Title: Proteins of microdissected histologically healthy acinar pancreas from human pancreatic ductal adenocarcinoma resections (rows 1–392 of 5892)

Histologically healthy exocrine pancreas regions were microdissected from formalin-fixed, paraffin-embedded surgical specimens of untreated pancreatic ductal adenocarcinoma. These acinar glands synthesise and secrete the digestive proteases, lipases and amylase of pancreatic juice.

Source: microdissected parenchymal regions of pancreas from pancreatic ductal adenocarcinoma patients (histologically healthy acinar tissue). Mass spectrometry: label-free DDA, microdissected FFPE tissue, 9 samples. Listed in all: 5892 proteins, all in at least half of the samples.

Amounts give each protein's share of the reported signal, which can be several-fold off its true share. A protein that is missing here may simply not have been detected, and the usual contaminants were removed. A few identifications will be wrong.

Rank	Gene name	Protein	Abundance (%)
1	CPB1	Carboxypeptidase B	2.6
2	ALB	Albumin	2.5
3	CPA1	Carboxypeptidase A1	2.3
4	ACTB	Actin, cytoplasmic 1	2
5	KRT18	Keratin, type I cytoskeletal 18	1.9
6	KRT8	Keratin, type II cytoskeletal 8	1.8
7	PNLIP	Pancreatic triacylglycerol lipase	1.5
8	HBB	Hemoglobin subunit beta	1.1
9	H2AC20	Histone H2A type 2-C	1.1
10	EEF1A1	Elongation factor 1-alpha 1	1
11	AMY2A	Pancreatic alpha-amylase	0.99
12	H4C1	Histone H4	0.91
13	PRSS1	Serine protease 1	0.9
14	P4HB	Protein disulfide-isomerase	0.82
15	VIM	Vimentin	0.81
16	COL6A3	Collagen alpha-3(VI) chain	0.8
17	HBA1	Hemoglobin subunit alpha	0.78
18	ANXA4	Annexin A4	0.78
19	H2BC5	Histone H2B type 1-D	0.71
20	CEL	Bile salt-activated lipase	0.67
21	HSPA5	Endoplasmic reticulum chaperone BiP	0.63
22	GATM	Glycine amidinotransferase, mitochondrial	0.61
23	MYH9	Myosin-9	0.6
24	REG1A	Lithostathine-1-alpha	0.59
25	PRSS2	Trypsin-2	0.59
26	HSP90B1	Endoplasmin	0.58
27	KRT19	Keratin, type I cytoskeletal 19	0.57
28	CTRB1	Chymotrypsinogen B	0.57
29	CELA3A	Chymotrypsin-like elastase family member 3A	0.55
30	COL12A1	Collagen alpha-1(XII) chain	0.55
31	LMNA	Prelamin-A/C	0.52
32	PDIA2	Protein disulfide-isomerase A2	0.49
33	RRBP1	Ribosome-binding protein 1	0.46
34	TUBB4B	Tubulin beta-4B chain	0.43
35	SND1	Staphylococcal nuclease domain-containing protein 1	0.4
36	PLEC	Plectin	0.39
37	HSPG2	Basement membrane-specific heparan sulfate proteoglycan core protein	0.38
38	CSE1L	Exportin-2	0.38
39	TUBA1C	Tubulin alpha-1C chain	0.36
40	CLTC	Clathrin heavy chain 1	0.36
41	GAPDH	Glyceraldehyde-3-phosphate dehydrogenase	0.36
42	ALDH6A1	Methylmalonate-semialdehyde/malonate-semialdehyde dehydrogenase [acylating], mitochondrial	0.36
43	COL1A2	Collagen alpha-2(I) chain	0.35
44	LAMC1	Laminin subunit gamma-1	0.34
45	CELA2A	Chymotrypsin-like elastase family member 2A	0.34
46	CPA2	Carboxypeptidase A2	0.34
47	ACTN4	Alpha-actinin-4	0.33
48	ATP5F1B	ATP synthase F(1) complex subunit beta, mitochondrial	0.32
49	PDIA3	Protein disulfide-isomerase A3	0.32
50	ATP5F1A	ATP synthase F(1) complex subunit alpha, mitochondrial	0.32
51	ANXA2	Annexin A2	0.31
52	EEF2	Elongation factor 2	0.3
53	ALDH1A1	Aldehyde dehydrogenase 1A1	0.3
54	H1-4	Histone H1.4	0.3
55	RPS4X	Small ribosomal subunit protein eS4, X isoform	0.29
56	TRIP11	Thyroid receptor-interacting protein 11	0.29
57	PNLIPRP2	Pancreatic lipase-related protein 2	0.28
58	C3	Complement C3	0.27
59	PPIB	Peptidyl-prolyl cis-trans isomerase B	0.27
60	CTRC	Chymotrypsin-C	0.26
61	FLNA	Filamin-A	0.26
62	MDH2	Malate dehydrogenase, mitochondrial	0.25
63	ANXA5	Annexin A5	0.25
64	AHNAK	Neuroblast differentiation-associated protein AHNAK	0.25
65	RPS3	Small ribosomal subunit protein uS3	0.24
66	AGRN	Agrin	0.23
67	HSPA8	Heat shock cognate 71 kDa protein	0.23
68	COL6A1	Collagen alpha-1(VI) chain	0.23
69	HSP90AB1	Heat shock protein HSP 90-beta	0.23
70	SPTAN1	Spectrin alpha chain, non-erythrocytic 1	0.22
71	PPIA	Peptidyl-prolyl cis-trans isomerase A	0.22
72	RPS9	Small ribosomal subunit protein uS4	0.21
73	SEC61A1	Protein transport protein Sec61 subunit alpha isoform 1	0.21
74	PRDX4	Peroxiredoxin-4	0.21
75	HKDC1	Hexokinase HKDC1	0.21
76	SPTBN1	Spectrin beta chain, non-erythrocytic 1	0.21
77	TKT	Transketolase	0.21
78	RPN1	Dolichyl-diphosphooligosaccharide--protein glycosyltransferase subunit 1	0.21
79	ASAP2	Arf-GAP with SH3 domain, ANK repeat and PH domain-containing protein 2	0.21
80	HSPB1	Heat shock protein beta-1	0.21
81	GANAB	Neutral alpha-glucosidase AB	0.21
82	YWHAE	14-3-3 protein epsilon	0.2
83	ENO1	Alpha-enolase	0.2
84	RPL32	Large ribosomal subunit protein eL32	0.2
85	PDIA4	Protein disulfide-isomerase A4	0.2
86	PKM	Pyruvate kinase PKM	0.2
87	DSP	Desmoplakin	0.19
88	DYNC1H1	Cytoplasmic dynein 1 heavy chain 1	0.19
89	H3C1	Histone H3.1	0.19
90	HNRNPA2B1	Heterogeneous nuclear ribonucleoproteins A2/B1	0.19
91	SLC25A5	ADP/ATP translocase 2	0.19
92	LAP3	Cytosol aminopeptidase	0.19
93	RPS27A	Ubiquitin-ribosomal protein eS31 fusion protein	0.19
94	TF	Serotransferrin	0.19
95	TLN1	Talin-1	0.18
96	ACTA1	Actin, alpha skeletal muscle	0.17
97	PEBP1	Phosphatidylethanolamine-binding protein 1	0.17
98	GSTA2	Glutathione S-transferase A2	0.16
99	FLNB	Filamin-B	0.16
100	HDLBP	Vigilin	0.16
101	TPI1	Triosephosphate isomerase	0.16
102	COL1A1	Collagen alpha-1(I) chain	0.16
103	CTRB2	Chymotrypsinogen B2	0.16
104	EEF1G	Elongation factor 1-gamma	0.16
105	RPS18	Small ribosomal subunit protein uS13	0.16
106	FBN1	Fibrillin-1	0.16
107	PGK1	Phosphoglycerate kinase 1	0.16
108	P0DOX5	Immunoglobulin gamma-1 heavy chain	0.16
109	ALDOA	Fructose-bisphosphate aldolase A	0.16
110	PDIA6	Protein disulfide-isomerase A6	0.15
111	RPL7	Large ribosomal subunit protein uL30	0.15
112	CANX	Calnexin	0.15
113	COL6A2	Collagen alpha-2(VI) chain	0.14
114	RPSA	Small ribosomal subunit protein uS2	0.14
115	RPL6	Large ribosomal subunit protein eL6	0.14
116	RPL7A	Large ribosomal subunit protein eL8	0.14
117	VCL	Vinculin	0.13
118	EIF4A1	Eukaryotic initiation factor 4A-I	0.13
119	HSPD1	60 kDa heat shock protein, mitochondrial	0.13
120	HYOU1	Hypoxia up-regulated protein 1	0.13
121	RPS11	Small ribosomal subunit protein uS17	0.13
122	ANXA6	Annexin A6	0.13
123	RPL4	Large ribosomal subunit protein uL4	0.13
124	COPA	Coatomer subunit alpha	0.12
125	PSME2	Proteasome activator complex subunit 2	0.12
126	VCP	Transitional endoplasmic reticulum ATPase	0.12
127	MSN	Moesin	0.12
128	HSP90AA1	Heat shock protein HSP 90-alpha	0.12
129	MYH14	Myosin-14	0.12
130	ATP1A1	Sodium/potassium-transporting ATPase subunit alpha-1	0.12
131	TPM1	Tropomyosin alpha-1 chain	0.12
132	IDH2	Isocitrate dehydrogenase [NADP], mitochondrial	0.12
133	RPS16	Small ribosomal subunit protein uS9	0.12
134	HNRNPM	Heterogeneous nuclear ribonucleoprotein M	0.12
135	IQGAP1	Ras GTPase-activating-like protein IQGAP1	0.12
136	HNRNPK	Heterogeneous nuclear ribonucleoprotein K	0.12
137	RPS2	Small ribosomal subunit protein uS5	0.11
138	DEFA1	Neutrophil defensin 1	0.11
139	LDHA	L-lactate dehydrogenase A chain	0.11
140	SERPINA1	Alpha-1-antitrypsin	0.11
141	GP2	Pancreatic secretory granule membrane major glycoprotein GP2	0.11
142	GSTP1	Glutathione S-transferase P	0.11
143	CTSD	Cathepsin D	0.11
144	TUFM	Elongation factor Tu, mitochondrial	0.11
145	PDCD6IP	Programmed cell death 6-interacting protein	0.11
146	RACK1	Small ribosomal subunit protein RACK1	0.11
147	ACTN1	Alpha-actinin-1	0.11
148	HNRNPC	Heterogeneous nuclear ribonucleoproteins C1/C2	0.11
149	RPL18	Large ribosomal subunit protein eL18	0.11
150	EPHX1	Epoxide hydrolase 1	0.11
151	ACAT1	Acetyl-CoA acetyltransferase, mitochondrial	0.11
152	APOA1	Apolipoprotein A-I	0.11
153	RPS7	Small ribosomal subunit protein eS7	0.1
154	HADHA	Trifunctional enzyme subunit alpha, mitochondrial	0.1
155	COL4A2	Collagen alpha-2(IV) chain	0.1
156	PRKDC	DNA-dependent protein kinase catalytic subunit	0.1
157	SRP72	Signal recognition particle subunit SRP72	0.1
158	SFPQ	Splicing factor, proline- and glutamine-rich	0.1
159	TUBB	Tubulin beta chain	0.099
160	UBA1	Ubiquitin-like modifier-activating enzyme 1	0.099
161	CALR	Calreticulin	0.099
162	RPS3A	Small ribosomal subunit protein eS1	0.096
163	HSPA1B	Heat shock 70 kDa protein 1B	0.096
164	RPL5	Large ribosomal subunit protein uL18	0.096
165	RPN2	Dolichyl-diphosphooligosaccharide--protein glycosyltransferase subunit 2	0.095
166	COL14A1	Collagen alpha-1(XIV) chain	0.095
167	FKBP11	Peptidyl-prolyl cis-trans isomerase FKBP11	0.094
168	RPS20	Small ribosomal subunit protein uS10	0.093
169	LDHB	L-lactate dehydrogenase B chain	0.093
170	RPLP0	Large ribosomal subunit protein uL10	0.093
171	KRT7	Keratin, type II cytoskeletal 7	0.092
172	YWHAZ	14-3-3 protein zeta/delta	0.092
173	ALDH1L2	Mitochondrial 10-formyltetrahydrofolate dehydrogenase	0.091
174	DPYSL2	Dihydropyrimidinase-related protein 2	0.091
175	ACO2	Aconitate hydratase, mitochondrial	0.091
176	GDI2	Rab GDP dissociation inhibitor beta	0.089
177	YWHAH	14-3-3 protein eta	0.089
178	LAMA5	Laminin subunit alpha-5	0.089
179	RPL15	Large ribosomal subunit protein eL15	0.089
180	PRDX6	Peroxiredoxin-6	0.089
181	SERPINB1	Leukocyte elastase inhibitor	0.088
182	VARS1	Valine--tRNA ligase	0.088
183	LMNB2	Lamin-B2	0.087
184	ARF3	ADP-ribosylation factor 3	0.086
185	STT3A	Dolichyl-diphosphooligosaccharide--protein glycosyltransferase subunit STT3A	0.086
186	RPS13	Small ribosomal subunit protein uS15	0.086
187	COL15A1	Collagen alpha-1(XV) chain	0.085
188	GSN	Gelsolin	0.085
189	NUDT1	Oxidized purine nucleoside triphosphate hydrolase	0.084
190	PRDX2	Peroxiredoxin-2	0.083
191	LAMB1	Laminin subunit beta-1	0.083
192	RPS6	Small ribosomal subunit protein eS6	0.082
193	PHB1	Prohibitin 1	0.082
194	A2M	Alpha-2-macroglobulin	0.081
195	ACO1	Cytoplasmic aconitate hydratase	0.081
196	HP	Haptoglobin	0.081
197	PRDX1	Peroxiredoxin-1	0.081
198	CLPS	Colipase	0.08
199	PFN1	Profilin-1	0.08
200	NME2	Nucleoside diphosphate kinase B	0.08
201	HNRNPU	Heterogeneous nuclear ribonucleoprotein U	0.08
202	PGM1	Phosphoglucomutase-1	0.08
203	TPST2	Protein-tyrosine sulfotransferase 2	0.079
204	MVP	Major vault protein	0.078
205	ADH1B	All-trans-retinol dehydrogenase [NAD(+)] ADH1B	0.078
206	JUP	Junction plakoglobin	0.078
207	XRCC6	X-ray repair cross-complementing protein 6	0.078
208	MYL6	Myosin light polypeptide 6	0.077
209	IGHA1	Immunoglobulin heavy constant alpha 1	0.076
210	RPS14	Small ribosomal subunit protein uS11	0.076
211	CELA3B	Chymotrypsin-like elastase family member 3B	0.075
212	ANXA3	Annexin A3	0.075
213	COPB2	Coatomer subunit beta'	0.075
214	HADHB	Trifunctional enzyme subunit beta, mitochondrial	0.074
215	EZR	Ezrin	0.074
216	RPL10A	Large ribosomal subunit protein uL1	0.074
217	SERPINA3	Alpha-1-antichymotrypsin	0.073
218	EEF1D	Elongation factor 1-delta	0.073
219	NID1	Nidogen-1	0.073
220	HEBP2	Heme-binding protein 2	0.073
221	H1-0	Histone H1.0	0.073
222	RPL3	Large ribosomal subunit protein uL3	0.072
223	TAGLN2	Transgelin-2	0.072
224	ABAT	4-aminobutyrate aminotransferase, mitochondrial	0.072
225	ACADVL	Very long-chain specific acyl-CoA dehydrogenase, mitochondrial	0.072
226	SYCN	Syncollin	0.071
227	CNDP2	Cytosolic non-specific dipeptidase	0.071
228	TPM3	Tropomyosin alpha-3 chain	0.071
229	GPI	Glucose-6-phosphate isomerase	0.07
230	PCK2	Phosphoenolpyruvate carboxykinase [GTP], mitochondrial	0.07
231	ADAR	Double-stranded RNA-specific adenosine deaminase	0.07
232	RPL13	Large ribosomal subunit protein eL13	0.07
233	DDOST	Dolichyl-diphosphooligosaccharide--protein glycosyltransferase 48 kDa subunit	0.069
234	RPS8	Small ribosomal subunit protein eS8	0.069
235	COL18A1	Collagen alpha-1(XVIII) chain	0.068
236	PTBP1	Polypyrimidine tract-binding protein 1	0.068
237	LUM	Lumican	0.068
238	NCL	Nucleolin	0.067
239	HSPA9	Stress-70 protein, mitochondrial	0.066
240	FN1	Fibronectin	0.066
241	PSME1	Proteasome activator complex subunit 1	0.066
242	EPRS1	Bifunctional glutamate/proline--tRNA ligase	0.065
243	SEC31A	Protein transport protein Sec31A	0.064
244	KPNB1	Importin subunit beta-1	0.064
245	CKAP4	Cytoskeleton-associated protein 4	0.064
246	CAPN1	Calpain-1 catalytic subunit	0.064
247	EIF3A	Eukaryotic translation initiation factor 3 subunit A	0.063
248	PHGDH	D-3-phosphoglycerate dehydrogenase	0.063
249	IKBIP	Inhibitor of nuclear factor kappa-B kinase-interacting protein	0.063
250	CAPZB	F-actin-capping protein subunit beta	0.063
251	CYRIB	CYFIP-related Rac1 interactor B	0.063
252	COL4A1	Collagen alpha-1(IV) chain	0.063
253	C4B	Complement C4-B	0.062
254	RPL12	Large ribosomal subunit protein uL11	0.062
255	HNRNPA1	Heterogeneous nuclear ribonucleoprotein A1	0.061
256	RAB14	Ras-related protein Rab-14	0.061
257	DHX9	ATP-dependent RNA helicase A	0.06
258	HP1BP3	Heterochromatin protein 1-binding protein 3	0.06
259	RPL23A	Large ribosomal subunit protein uL23	0.06
260	RPL13A	Large ribosomal subunit protein uL13	0.06
261	IQGAP2	Ras GTPase-activating-like protein IQGAP2	0.06
262	TALDO1	Transaldolase	0.06
263	RPL27	Large ribosomal subunit protein eL27	0.06
264	SEC23B	Protein transport protein Sec23B	0.059
265	HNRNPA3	Heterogeneous nuclear ribonucleoprotein A3	0.059
266	RPL8	Large ribosomal subunit protein uL2	0.059
267	MACROH2A1	Core histone macro-H2A.1	0.059
268	P0DOX7	Immunoglobulin kappa light chain	0.058
269	GLUD1	Glutamate dehydrogenase 1, mitochondrial	0.058
270	IMMT	MICOS complex subunit MIC60	0.058
271	OGN	Mimecan	0.058
272	CTNNB1	Catenin beta-1	0.058
273	MYH11	Myosin-11	0.058
274	PRSS3	Trypsin-3	0.058
275	ADH5	Alcohol dehydrogenase class-3	0.058
276	MTHFD1	C-1-tetrahydrofolate synthase, cytoplasmic	0.058
277	UBE2K	Ubiquitin-conjugating enzyme E2 K	0.058
278	LAMA2	Laminin subunit alpha-2	0.057
279	DNAJA4	DnaJ homolog subfamily A member 4	0.057
280	CA1	Carbonic anhydrase 1	0.056
281	NID2	Nidogen-2	0.056
282	SYNCRIP	Heterogeneous nuclear ribonucleoprotein Q	0.056
283	LMNB1	Lamin-B1	0.056
284	RPS26	Small ribosomal subunit protein eS26	0.056
285	EMILIN1	EMILIN-1	0.056
286	ALDH2	Aldehyde dehydrogenase, mitochondrial	0.056
287	COPB1	Coatomer subunit beta	0.055
288	XRCC5	X-ray repair cross-complementing protein 5	0.055
289	RPL35	Large ribosomal subunit protein uL29	0.055
290	GFPT1	Glutamine--fructose-6-phosphate aminotransferase [isomerizing] 1	0.054
291	MYO1D	Unconventional myosin-Id	0.054
292	GPD1L	Glycerol-3-phosphate dehydrogenase 1-like protein	0.054
293	GCN1	Stalled ribosome sensor GCN1	0.054
294	RPS15A	Small ribosomal subunit protein uS8	0.054
295	CTNNA1	Catenin alpha-1	0.053
296	DARS1	Aspartate--tRNA ligase, cytoplasmic	0.053
297	YARS1	Tyrosine--tRNA ligase, cytoplasmic	0.053
298	TGM2	Protein-glutamine gamma-glutamyltransferase 2	0.053
299	PGAM1	Phosphoglycerate mutase 1	0.053
300	PCBP1	Poly(rC)-binding protein 1	0.052
301	RPL26	Large ribosomal subunit protein uL24	0.052
302	RPL31	Large ribosomal subunit protein eL31	0.052
303	LRRC59	Leucine-rich repeat-containing protein 59	0.052
304	QARS1	Glutamine--tRNA ligase	0.052
305	RPL35A	Large ribosomal subunit protein eL33	0.052
306	AHCY	Adenosylhomocysteinase	0.052
307	RPS19	Small ribosomal subunit protein eS19	0.052
308	MOGS	Mannosyl-oligosaccharide glucosidase	0.052
309	FGG	Fibrinogen gamma chain	0.051
310	UQCRC1	Cytochrome b-c1 complex subunit 1, mitochondrial	0.051
311	ETFB	Electron transfer flavoprotein subunit beta	0.051
312	RPL22	Large ribosomal subunit protein eL22	0.05
313	NONO	Non-POU domain-containing octamer-binding protein	0.05
314	UGGT1	UDP-glucose:glycoprotein glucosyltransferase 1	0.05
315	AKR1A1	Aldo-keto reductase family 1 member A1	0.05
316	RBP1	Retinol-binding protein 1	0.05
317	ANXA1	Annexin A1	0.05
318	FGA	Fibrinogen alpha chain	0.049
319	XPO7	Exportin-7	0.049
320	SARDH	Sarcosine dehydrogenase, mitochondrial	0.049
321	PYGB	Glycogen phosphorylase, brain form	0.049
322	COPG1	Coatomer subunit gamma-1	0.049
323	USO1	General vesicular transport factor p115	0.049
324	HSPE1	10 kDa heat shock protein, mitochondrial	0.049
325	PRDX5	Peroxiredoxin-5, mitochondrial	0.048
326	DDX3X	ATP-dependent RNA helicase DDX3X	0.048
327	UTRN	Utrophin	0.048
328	PGM2	Phosphopentomutase	0.048
329	RPL27A	Large ribosomal subunit protein uL15	0.048
330	RPL34	Large ribosomal subunit protein eL34	0.048
331	ILF3	Interleukin enhancer-binding factor 3	0.048
332	SLC25A3	Solute carrier family 25 member 3	0.048
333	HRG	Histidine-rich glycoprotein	0.048
334	RPS10	Small ribosomal subunit protein eS10	0.047
335	PARK7	Parkinson disease protein 7	0.047
336	ALDH18A1	Delta-1-pyrroline-5-carboxylate synthase	0.047
337	CCT6A	T-complex protein 1 subunit zeta	0.047
338	AKR1B1	Aldo-keto reductase family 1 member B1	0.047
339	LMAN1	Protein ERGIC-53	0.047
340	FGB	Fibrinogen beta chain	0.047
341	ACLY	ATP-citrate synthase	0.047
342	LRP1	Prolow-density lipoprotein receptor-related protein 1	0.047
343	CBR1	Carbonyl reductase [NADPH] 1	0.047
344	RTCB	RNA-splicing ligase RtcB homolog	0.046
345	RPL17	Large ribosomal subunit protein uL22	0.046
346	CRYZ	Quinone oxidoreductase	0.046
347	TAGLN	Transgelin	0.046
348	MT-CO2	Cytochrome c oxidase subunit 2	0.046
349	NOP58	Nucleolar protein 58	0.046
350	S100A6	Protein S100-A6	0.046
351	CTNND1	Catenin delta-1	0.046
352	CTSB	Cathepsin B	0.046
353	PABPC4	Polyadenylate-binding protein 4	0.046
354	HPX	Hemopexin	0.046
355	SAMHD1	Deoxynucleoside triphosphate triphosphohydrolase SAMHD1	0.045
356	RPL11	Large ribosomal subunit protein uL5	0.045
357	DDX39B	Spliceosome RNA helicase DDX39B	0.045
358	CTTN	Src substrate cortactin	0.045
359	HNRNPD	Heterogeneous nuclear ribonucleoprotein D0	0.045
360	RDH14	Retinol dehydrogenase 14	0.045
361	PHB2	Prohibitin-2	0.045
362	ARPC2	Actin-related protein 2/3 complex subunit 2	0.044
363	AARS1	Alanine--tRNA ligase, cytoplasmic	0.044
364	DDX17	Probable ATP-dependent RNA helicase DDX17	0.044
365	CCT2	T-complex protein 1 subunit beta	0.044
366	EIF5A	Eukaryotic translation initiation factor 5A-1	0.044
367	MYOF	Myoferlin	0.044
368	DCTN2	Dynactin subunit 2	0.044
369	COX6C	Cytochrome c oxidase subunit 6C	0.043
370	RPL9	Large ribosomal subunit protein uL6	0.043
371	LMAN2	Vesicular integral-membrane protein VIP36	0.043
372	ERMP1	Endoplasmic reticulum metallopeptidase 1	0.043
373	NSF	Vesicle-fusing ATPase	0.043
374	SSR4	Translocon-associated protein subunit delta	0.043
375	POSTN	Periostin	0.043
376	H1-5	Histone H1.5	0.043
377	UQCRC2	Cytochrome b-c1 complex subunit 2, mitochondrial	0.043
378	YWHAG	14-3-3 protein gamma	0.043
379	VCAN	Versican core protein	0.043
380	SUCLG2	Succinate--CoA ligase [GDP-forming] subunit beta, mitochondrial	0.042
381	TCP1	T-complex protein 1 subunit alpha	0.042
382	CCT5	T-complex protein 1 subunit epsilon	0.042
383	LCP1	Plastin-2	0.042
384	ARCN1	Coatomer subunit delta	0.042
385	RPL10	Large ribosomal subunit protein uL16	0.042
386	SORBS2	Sorbin and SH3 domain-containing protein 2	0.042
387	CAND1	Cullin-associated NEDD8-dissociated protein 1	0.042
388	ECI1	Enoyl-CoA delta isomerase 1, mitochondrial	0.041
389	TPM4	Tropomyosin alpha-4 chain	0.041
390	PDCD4	Programmed cell death protein 4	0.041
391	CCT3	T-complex protein 1 subunit gamma	0.041
392	HDAC6	Protein deacetylase HDAC6	0.041

Carboxypeptidases A1, A2 and B, trypsins, chymotrypsinogen, elastases, lipases, amylase and lithostathine are among the most abundant proteins, as expected for acinar tissue. Albumin and hemoglobin come from blood and interstitial fluid, and collagens and vimentin indicate some connective tissue in the dissected areas.